## H2AX, Histone H2A, Sus scrofa [A0A5G2QMX0]

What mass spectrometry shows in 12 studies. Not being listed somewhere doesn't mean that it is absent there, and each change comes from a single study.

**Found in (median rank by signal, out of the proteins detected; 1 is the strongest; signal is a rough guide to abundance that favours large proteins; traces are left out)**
lung lower lobe: #42 of 3200 (1 study)
kidney: #43 of 3300 (1 study)
lung upper lobe: #54 of 2900 (1 study)
sperm: #68 of 1800 (1 study)
pancreatic ductal organoids: #230 of 8300 (1 study)
anterior pituitary cells: #560 of 6400 (1 study)
pancreas: #770 of 6900 (1 study)
sperm: #470 of 1700 (1 study)
IPEC-J2 cells: #580 of 2000 (1 study)
endometrium: #960 of 5100 (1 study)
IPEC-J2 cells (Sus scrofa with Salmonella enterica): #640 of 2100 (1 study)
longissimus dorsi muscle: #1200 of 5100 (1 study)
liver: #800 of 1900 (1 study)
granulosa cells: #1900 of 3100 (1 study)

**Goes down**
6 months vs 0 months old, large-body Lijiang pigs, in longissimus dorsi muscle of large-body Lijiang pigs: 4.4x (n=3)
6 months vs 0 months old, small-body Lijiang pigs, in longissimus dorsi muscle of small-body Lijiang pigs: 3x (n=3)